Frontal cortex proteome of 18-month-old versus 10-week-old wild-type mice

Label-free mass spectrometry compared the whole protein content of the frontal cortex in old (18-month) and young adult (10-week) male wild-type mice. The measurement was made to check whether age-related rises in cysteine sulfenylation, a reversible oxidation of protein thiols, simply reflect changes in protein amounts.

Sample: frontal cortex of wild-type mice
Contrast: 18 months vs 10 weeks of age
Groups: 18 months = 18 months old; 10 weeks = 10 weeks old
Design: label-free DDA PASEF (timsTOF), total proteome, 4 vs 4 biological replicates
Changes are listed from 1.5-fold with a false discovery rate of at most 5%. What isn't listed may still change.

Of 4249 proteins compared, 23 were higher and 8 lower in “18 months” than in “10 weeks”.

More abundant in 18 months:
Gene	Factor	Replicates agreeing
Sar1b	14×	4/4
Plekha1	5.3×	4/4
Plekhb1	4.5×	4/4
Clcn4	3.6×	4/4
Rims2	3.5×	4/4
Hapln2	3.4×	4/4
Scn4b	2.6×	4/4
Sfn	2.4×	4/4
Slc44a1	2.2×	4/4
Htra1	2.1×	4/4
Mog	2×	4/4
Asah1	2×	4/4
Luzp1	1.9×	4/4
Plp1	1.8×	4/4
Auh	1.7×	4/4
Aspa	1.7×	4/4
Ppt1	1.7×	4/4
Mag	1.7×	4/4
Fah	1.7×	4/4
Atp1b3	1.6×	4/4
Serpinb1a	1.6×	4/4
Septin4	1.5×	4/4
Ermn	1.5×	4/4

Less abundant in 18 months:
Gene name	Factor	Replicates agreeing
Arpp21	3.5×	4/4
Stxbp2	3.2×	4/4
Eif4enif1	3.1×	4/4
Tmed8	2.6×	4/4
Tubb2b	2.2×	4/4
H1-5	2.1×	4/4
Vps35l	2.1×	4/4
Camk2d	2.1×	4/4

Several myelin and oligodendrocyte proteins (Mog, Plp1, Mag, Ermn, Aspa, Hapln2) are higher in the older cortex, together with lysosomal enzymes such as acid ceramidase and palmitoyl-protein thioesterase 1 and the protease HTRA1, in line with known age-related changes in white matter and lysosomal load. Overall the proteome shifts only modestly with age.